Protein content of parental human Hep3B2.1-7 hepatocellular carcinoma cells [1-387 of 6581]

Hep3B2.1-7 is a human hepatocellular carcinoma cell line that keeps NSUN7 unmethylated and expressed, so it serves as an NSUN7-positive model. NSUN7 encodes a poorly characterized member of the NOL1/NOP2/Sun family of RNA 5-methylcytosine methyltransferases. Unmodified parental cells were lysed and their proteins measured by TMT-labelled mass spectrometry.

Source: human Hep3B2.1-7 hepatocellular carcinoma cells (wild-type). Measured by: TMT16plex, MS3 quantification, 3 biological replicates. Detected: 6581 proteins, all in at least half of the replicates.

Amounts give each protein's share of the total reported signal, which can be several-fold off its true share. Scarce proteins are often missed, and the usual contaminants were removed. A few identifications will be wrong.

| rank | gene | share (%) |
| --- | --- | --- |
| 1 | HSPD1 | 0.69 |
| 2 | SPTBN1 | 0.64 |
| 3 | SPTAN1 | 0.62 |
| 4 | HSPA5 | 0.56 |
| 5 | AHNAK | 0.56 |
| 6 | PFN1 | 0.56 |
| 7 | PRKDC | 0.52 |
| 8 | PPIA | 0.51 |
| 9 | P4HB | 0.5 |
| 10 | FLNA | 0.38 |
| 11 | NPM1 | 0.36 |
| 12 | NCL | 0.34 |
| 13 | EEF2 | 0.34 |
| 14 | PDIA3 | 0.33 |
| 15 | HSP90B1 | 0.32 |
| 16 | CALR | 0.32 |
| 17 | FLNB | 0.31 |
| 18 | MDH2 | 0.31 |
| 19 | STIP1 | 0.28 |
| 20 | FASN | 0.28 |
| 21 | PLEC | 0.28 |
| 22 | DYNC1H1 | 0.26 |
| 23 | HSPA9 | 0.26 |
| 24 | VIM | 0.26 |
| 25 | LRPPRC | 0.25 |
| 26 | HSPA8 | 0.24 |
| 27 | ENO1 | 0.24 |
| 28 | ALDH1A1 | 0.23 |
| 29 | GAPDH | 0.22 |
| 30 | KRT18 | 0.22 |
| 31 | DSP | 0.22 |
| 32 | CCT5 | 0.21 |
| 33 | PDIA4 | 0.21 |
| 34 | RRBP1 | 0.21 |
| 35 | DHX9 | 0.21 |
| 36 | TPR | 0.21 |
| 37 | HNRNPM | 0.21 |
| 38 | MYH10 | 0.21 |
| 39 | PPIB | 0.2 |
| 40 | NONO | 0.19 |
| 41 | RAN | 0.19 |
| 42 | EML4 | 0.19 |
| 43 | EPRS1 | 0.19 |
| 44 | SNRNP200 | 0.18 |
| 45 | HNRNPU | 0.18 |
| 46 | CCT8 | 0.18 |
| 47 | PRPF8 | 0.18 |
| 48 | TPI1 | 0.18 |
| 49 | HSP90AA1 | 0.18 |
| 50 | ALDOA | 0.18 |
| 51 | HNRNPD | 0.18 |
| 52 | HSPE1 | 0.18 |
| 53 | ACTN4 | 0.18 |
| 54 | LMNA | 0.18 |
| 55 | VIL1 | 0.17 |
| 56 | H4C1 | 0.17 |
| 57 | MACF1 | 0.17 |
| 58 | CLTC | 0.17 |
| 59 | TLN1 | 0.16 |
| 60 | LMNB2 | 0.16 |
| 61 | GANAB | 0.16 |
| 62 | SERPINH1 | 0.16 |
| 63 | SF3B2 | 0.16 |
| 64 | HSP90AB1 | 0.16 |
| 65 | HNRNPA2B1 | 0.16 |
| 66 | HNRNPK | 0.16 |
| 67 | FLNC | 0.16 |
| 68 | PGK1 | 0.16 |
| 69 | YWHAG | 0.16 |
| 70 | ATP5F1A | 0.15 |
| 71 | PKM | 0.15 |
| 72 | PARP1 | 0.15 |
| 73 | HDLBP | 0.15 |
| 74 | SRSF1 | 0.15 |
| 75 | VCP | 0.14 |
| 76 | XRCC6 | 0.14 |
| 77 | NES | 0.14 |
| 78 | YWHAE | 0.14 |
| 79 | XRCC5 | 0.14 |
| 80 | TRIM28 | 0.14 |
| 81 | UTRN | 0.14 |
| 82 | TUFM | 0.14 |
| 83 | DHX15 | 0.14 |
| 84 | RPS2 | 0.13 |
| 85 | SFPQ | 0.13 |
| 86 | MAP4 | 0.13 |
| 87 | WDR1 | 0.13 |
| 88 | RPL12 | 0.13 |
| 89 | IGF2BP1 | 0.13 |
| 90 | CTTN | 0.13 |
| 91 | CCT2 | 0.12 |
| 92 | RPL4 | 0.12 |
| 93 | RPS3 | 0.12 |
| 94 | HSPA4 | 0.12 |
| 95 | CCT7 | 0.12 |
| 96 | ATP5F1B | 0.12 |
| 97 | LMNB1 | 0.12 |
| 98 | DDX17 | 0.12 |
| 99 | CTNND1 | 0.12 |
| 100 | COPA | 0.12 |
| 101 | EEF1A1 | 0.12 |
| 102 | GCN1 | 0.12 |
| 103 | HNRNPA3 | 0.12 |
| 104 | CKAP4 | 0.11 |
| 105 | ACSL4 | 0.11 |
| 106 | CCT3 | 0.11 |
| 107 | HYOU1 | 0.11 |
| 108 | VARS1 | 0.11 |
| 109 | ILF3 | 0.11 |
| 110 | EIF3A | 0.11 |
| 111 | EIF5A | 0.11 |
| 112 | PRDX1 | 0.11 |
| 113 | QARS1 | 0.11 |
| 114 | FBL | 0.11 |
| 115 | ADAR | 0.11 |
| 116 | CAT | 0.11 |
| 117 | MCM3 | 0.11 |
| 118 | EEF1G | 0.11 |
| 119 | KHSRP | 0.11 |
| 120 | SF3B1 | 0.11 |
| 121 | RTCB | 0.11 |
| 122 | IDH2 | 0.11 |
| 123 | RPN1 | 0.11 |
| 124 | CORO1B | 0.11 |
| 125 | RPS12 | 0.11 |
| 126 | RPL7A | 0.11 |
| 127 | CAP1 | 0.1 |
| 128 | C3 | 0.1 |
| 129 | ETFA | 0.1 |
| 130 | ANXA2 | 0.1 |
| 131 | DDX46 | 0.1 |
| 132 | CCT4 | 0.1 |
| 133 | TPP2 | 0.1 |
| 134 | RANBP2 | 0.1 |
| 135 | SHMT2 | 0.099 |
| 136 | DST | 0.099 |
| 137 | GTF2I | 0.098 |
| 138 | CANX | 0.098 |
| 139 | CCT6A | 0.098 |
| 140 | PSMD2 | 0.098 |
| 141 | HNRNPR | 0.097 |
| 142 | RPL3 | 0.097 |
| 143 | HNRNPUL2 | 0.096 |
| 144 | CAND1 | 0.095 |
| 145 | RPS10 | 0.095 |
| 146 | IMMT | 0.095 |
| 147 | LDHA | 0.095 |
| 148 | H2AC4 | 0.095 |
| 149 | UGDH | 0.095 |
| 150 | GART | 0.094 |
| 151 | UGGT1 | 0.094 |
| 152 | FH | 0.094 |
| 153 | SEPTIN9 | 0.093 |
| 154 | RPS3A | 0.093 |
| 155 | VCL | 0.093 |
| 156 | TCP1 | 0.093 |
| 157 | PSAT1 | 0.092 |
| 158 | SOD2 | 0.092 |
| 159 | IARS2 | 0.091 |
| 160 | GLDC | 0.091 |
| 161 | MARS1 | 0.091 |
| 162 | IGF2R | 0.091 |
| 163 | NUP210 | 0.091 |
| 164 | HK2 | 0.091 |
| 165 | HSPB1 | 0.09 |
| 166 | NNT | 0.09 |
| 167 | SF3A1 | 0.089 |
| 168 | SF3B3 | 0.089 |
| 169 | NUDC | 0.089 |
| 170 | ACIN1 | 0.089 |
| 171 | MYDGF | 0.089 |
| 172 | PRDX2 | 0.088 |
| 173 | DARS1 | 0.088 |
| 174 | PRKCSH | 0.088 |
| 175 | SND1 | 0.088 |
| 176 | CAD | 0.088 |
| 177 | IQGAP1 | 0.087 |
| 178 | SMC1A | 0.087 |
| 179 | ACSL3 | 0.087 |
| 180 | EFTUD2 | 0.087 |
| 181 | ACADVL | 0.087 |
| 182 | PRRC2C | 0.087 |
| 183 | EEA1 | 0.087 |
| 184 | PC | 0.086 |
| 185 | AK3 | 0.086 |
| 186 | RPL23 | 0.086 |
| 187 | HADHA | 0.086 |
| 188 | CKAP5 | 0.086 |
| 189 | IGF2BP3 | 0.085 |
| 190 | RPL7 | 0.085 |
| 191 | ATIC | 0.085 |
| 192 | CTSD | 0.085 |
| 193 | GARS1 | 0.085 |
| 194 | RPL21 | 0.084 |
| 195 | G3BP1 | 0.084 |
| 196 | NOP56 | 0.084 |
| 197 | HSPH1 | 0.084 |
| 198 | PDLIM1 | 0.084 |
| 199 | RACK1 | 0.083 |
| 200 | PCNA | 0.083 |
| 201 | HNRNPL | 0.083 |
| 202 | MATR3 | 0.083 |
| 203 | PHB1 | 0.083 |
| 204 | HUWE1 | 0.083 |
| 205 | TOP1 | 0.083 |
| 206 | EPB41L2 | 0.083 |
| 207 | PRDX6 | 0.083 |
| 208 | EIF5B | 0.083 |
| 209 | TKT | 0.083 |
| 210 | YARS1 | 0.082 |
| 211 | AHCY | 0.082 |
| 212 | IARS1 | 0.082 |
| 213 | ETFB | 0.081 |
| 214 | ESYT1 | 0.081 |
| 215 | CSE1L | 0.081 |
| 216 | CNOT1 | 0.081 |
| 217 | ACLY | 0.081 |
| 218 | SCP2 | 0.081 |
| 219 | RPL18A | 0.081 |
| 220 | PABPC1 | 0.08 |
| 221 | LONP1 | 0.08 |
| 222 | SSRP1 | 0.08 |
| 223 | TAGLN2 | 0.08 |
| 224 | EIF4G1 | 0.079 |
| 225 | RPS11 | 0.079 |
| 226 | AIFM1 | 0.078 |
| 227 | BCAP31 | 0.078 |
| 228 | FSCN1 | 0.078 |
| 229 | PDCD6IP | 0.078 |
| 230 | RPLP1 | 0.078 |
| 231 | UBA1 | 0.077 |
| 232 | CBX5 | 0.077 |
| 233 | DDX1 | 0.076 |
| 234 | RPS4X | 0.076 |
| 235 | TJP2 | 0.076 |
| 236 | SART3 | 0.075 |
| 237 | UBR4 | 0.075 |
| 238 | AARS1 | 0.075 |
| 239 | PRMT1 | 0.075 |
| 240 | MYH14 | 0.075 |
| 241 | PSMC2 | 0.075 |
| 242 | COPB1 | 0.074 |
| 243 | RPL5 | 0.074 |
| 244 | RPS27A | 0.074 |
| 245 | VDAC1 | 0.074 |
| 246 | GPI | 0.074 |
| 247 | NSUN2 | 0.074 |
| 248 | TFRC | 0.073 |
| 249 | CPD | 0.073 |
| 250 | NUP50 | 0.072 |
| 251 | SNRNP70 | 0.072 |
| 252 | PSMD3 | 0.072 |
| 253 | EIF3B | 0.072 |
| 254 | RPS23 | 0.072 |
| 255 | OLA1 | 0.072 |
| 256 | ACTN1 | 0.072 |
| 257 | PSMC6 | 0.072 |
| 258 | SRRT | 0.071 |
| 259 | AFDN | 0.071 |
| 260 | PHB2 | 0.071 |
| 261 | ST13 | 0.071 |
| 262 | MYO1B | 0.071 |
| 263 | RPL6 | 0.071 |
| 264 | COX4I1 | 0.071 |
| 265 | NASP | 0.071 |
| 266 | ASPH | 0.07 |
| 267 | MYBBP1A | 0.07 |
| 268 | YWHAZ | 0.07 |
| 269 | RPLP0 | 0.07 |
| 270 | KTN1 | 0.069 |
| 271 | EEF1D | 0.069 |
| 272 | XPO1 | 0.069 |
| 273 | TALDO1 | 0.069 |
| 274 | TJP1 | 0.069 |
| 275 | CENPF | 0.069 |
| 276 | PREP | 0.069 |
| 277 | PAICS | 0.068 |
| 278 | MCM7 | 0.068 |
| 279 | THRAP3 | 0.068 |
| 280 | KPNB1 | 0.068 |
| 281 | NOLC1 | 0.068 |
| 282 | EIF4A3 | 0.068 |
| 283 | RARS1 | 0.068 |
| 284 | MCMBP | 0.067 |
| 285 | PHGDH | 0.067 |
| 286 | CHD4 | 0.067 |
| 287 | TOP2B | 0.067 |
| 288 | IDH1 | 0.067 |
| 289 | NUP153 | 0.066 |
| 290 | UPF1 | 0.066 |
| 291 | DDX21 | 0.066 |
| 292 | ATP1A1 | 0.066 |
| 293 | NUMA1 | 0.066 |
| 294 | LAP3 | 0.066 |
| 295 | COPB2 | 0.065 |
| 296 | ATP2A2 | 0.065 |
| 297 | NME2 | 0.065 |
| 298 | CORO1C | 0.065 |
| 299 | MDH1 | 0.065 |
| 300 | RPL10A | 0.065 |
| 301 | CCAR2 | 0.065 |
| 302 | PSMA1 | 0.064 |
| 303 | RUVBL1 | 0.064 |
| 304 | PDIA6 | 0.064 |
| 305 | SET | 0.064 |
| 306 | RBM14 | 0.064 |
| 307 | TRAP1 | 0.064 |
| 308 | PALS2 | 0.064 |
| 309 | MARCKS | 0.063 |
| 310 | SUPT6H | 0.063 |
| 311 | SUPT16H | 0.063 |
| 312 | FKBP4 | 0.063 |
| 313 | USP7 | 0.063 |
| 314 | GOLGB1 | 0.063 |
| 315 | SEPTIN2 | 0.063 |
| 316 | PARK7 | 0.063 |
| 317 | ELOC | 0.062 |
| 318 | MCM5 | 0.062 |
| 319 | PSMC4 | 0.062 |
| 320 | SERBP1 | 0.061 |
| 321 | DBN1 | 0.061 |
| 322 | MKI67 | 0.061 |
| 323 | RPL35A | 0.061 |
| 324 | G6PD | 0.061 |
| 325 | ACACA | 0.061 |
| 326 | NUP205 | 0.061 |
| 327 | CTNNA1 | 0.06 |
| 328 | SEC31A | 0.06 |
| 329 | HSD17B4 | 0.06 |
| 330 | SMC4 | 0.06 |
| 331 | PDS5A | 0.06 |
| 332 | ALDH4A1 | 0.06 |
| 333 | MYO6 | 0.06 |
| 334 | MCM2 | 0.06 |
| 335 | RPL9 | 0.06 |
| 336 | TBCD | 0.06 |
| 337 | EIF3L | 0.06 |
| 338 | CTNNB1 | 0.059 |
| 339 | DDX5 | 0.059 |
| 340 | MYOF | 0.059 |
| 341 | IPO5 | 0.059 |
| 342 | RANGAP1 | 0.059 |
| 343 | ABCF1 | 0.058 |
| 344 | APOE | 0.058 |
| 345 | ITGB1 | 0.058 |
| 346 | UBA6 | 0.058 |
| 347 | RBM28 | 0.058 |
| 348 | TXNDC5 | 0.058 |
| 349 | TES | 0.058 |
| 350 | ALDH18A1 | 0.058 |
| 351 | DDB1 | 0.058 |
| 352 | PGD | 0.057 |
| 353 | KARS1 | 0.057 |
| 354 | RPL17 | 0.057 |
| 355 | RRM1 | 0.057 |
| 356 | SSB | 0.057 |
| 357 | PACSIN2 | 0.057 |
| 358 | PA2G4 | 0.057 |
| 359 | ACAT1 | 0.057 |
| 360 | NUP214 | 0.057 |
| 361 | NUP98 | 0.056 |
| 362 | TOP2A | 0.056 |
| 363 | PSMD11 | 0.056 |
| 364 | ARCN1 | 0.056 |
| 365 | ERP29 | 0.056 |
| 366 | SMC3 | 0.056 |
| 367 | LIMA1 | 0.056 |
| 368 | MTHFD1 | 0.056 |
| 369 | PSMA6 | 0.056 |
| 370 | PDLIM5 | 0.056 |
| 371 | NUP93 | 0.055 |
| 372 | MCM6 | 0.055 |
| 373 | PSMC3 | 0.055 |
| 374 | PLS3 | 0.055 |
| 375 | MSN | 0.055 |
| 376 | NPEPPS | 0.055 |
| 377 | RPL31 | 0.055 |
| 378 | EIF2S3 | 0.054 |
| 379 | DDAH2 | 0.054 |
| 380 | OPA1 | 0.054 |
| 381 | RBM12 | 0.054 |
| 382 | SYMPK | 0.054 |
| 383 | CAPZB | 0.054 |
| 384 | NSF | 0.054 |
| 385 | TARS1 | 0.054 |
| 386 | PTBP1 | 0.054 |
| 387 | ACO2 | 0.054 |

The top of the list is rich in chaperones and folding enzymes of the mitochondrion and endoplasmic reticulum, including HSPD1, BiP, protein disulfide-isomerases, calreticulin and endoplasmin. Epithelial proteins such as keratin 18 and desmoplakin also rank high, as does ALDH1A1. This fits the epithelial, hepatocyte-like character of this line.